== DG 14:1_22:5 ==

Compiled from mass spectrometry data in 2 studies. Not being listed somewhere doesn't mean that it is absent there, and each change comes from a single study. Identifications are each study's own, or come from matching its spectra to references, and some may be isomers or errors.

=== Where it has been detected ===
- subcutaneous adipose tissue (Homo sapiens) [1 study]
- visceral adipose tissue (Homo sapiens) [1 study]
- liver tumor (Mus musculus) [1 study]

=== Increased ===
- hepatocellular carcinoma tumor tissue of adult male C57BL/6N mice vs liver of adult male C57BL/6N mice; tumor vs adjacent liver, high fat diet with diethylnitrosamine: quantified only in HFD DEN tumor (n=4)